Nuclear pore complex protein Nup98-Nup96 (nup98) in Danio rerio

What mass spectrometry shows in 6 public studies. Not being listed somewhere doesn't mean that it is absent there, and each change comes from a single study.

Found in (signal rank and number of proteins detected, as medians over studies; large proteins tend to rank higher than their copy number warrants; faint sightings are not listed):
• sperm: rank 740 of 4700 (1 study)
• embryo: rank 1000 of 3800 (1 study)
• PAC2 cells: rank 1400 of 6400 (1 study)
• liver: rank 2000 of 5200 (1 study)
• atrium: rank 2400 of 5300 (1 study)
• ventricle: rank 3000 of 5000 (1 study)
• larval trunk: rank 3200 of 5700 (1 study)